# Rattus norvegicus Cmtm5 – CKLF-like MARVEL transmembrane domain containing 5

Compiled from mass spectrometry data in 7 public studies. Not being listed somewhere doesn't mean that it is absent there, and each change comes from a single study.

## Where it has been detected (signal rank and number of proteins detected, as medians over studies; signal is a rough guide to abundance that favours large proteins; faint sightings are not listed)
brain — #1400 of 5400 (2 studies, 930 to 1900)
hippocampus — #2500 of 6800 (4 studies, 1300 to 3400)
medial amygdala — #2200 of 4500 (1 study)